Title: Gallus gallus CA9, Carbonic anhydrase

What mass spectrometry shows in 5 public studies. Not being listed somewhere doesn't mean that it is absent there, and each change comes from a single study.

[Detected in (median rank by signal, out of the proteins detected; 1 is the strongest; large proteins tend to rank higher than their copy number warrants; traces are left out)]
- liver; rank 710 of 1200 (1 study)
- midbrain; rank 1500 of 5800 (1 study)
- chondrogenic micromass culture; rank 3100 of 5900 (1 study)
- brain; rank 3500 of 6300 (1 study)

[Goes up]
- day 6 vs day 1 of chondrogenic culture [chondrogenic micromass cultures from chicken embryonic limb bud chondroprogenitor cells]: 1.6x (n=3)

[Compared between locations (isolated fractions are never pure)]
- migrasomes (collagen) vs cell body [Gallus gallus embryo cells]: 1.6x lower (n=3)
- migrasomes (trypsin) vs cell body [Gallus gallus embryo cells]: 1.4x lower (n=2)